# Helix-turn-helix motif (MSMEG_5136) in Mycolicibacterium smegmatis

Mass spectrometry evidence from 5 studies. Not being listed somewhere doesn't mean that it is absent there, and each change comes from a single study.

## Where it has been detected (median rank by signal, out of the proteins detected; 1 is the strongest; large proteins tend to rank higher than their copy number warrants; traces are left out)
cultured cells: no. 350 of 2800 (5 studies, 100 to 1500)

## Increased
altRP complement vs ΔaltRP mutant, both zinc-limited, in Mycolicibacterium smegmatis mc2155 altRP deletion mutant complemented with altRP in trans cultures vs Mycolicibacterium smegmatis mc2155 altRP operon deletion mutant cultures: 2.6x (n=3)
heat shock 45 °C for 3 h vs 37 °C, wild type, in Mycolicibacterium smegmatis MC2 155 cultures grown in 7H9 medium: 5x (n=3)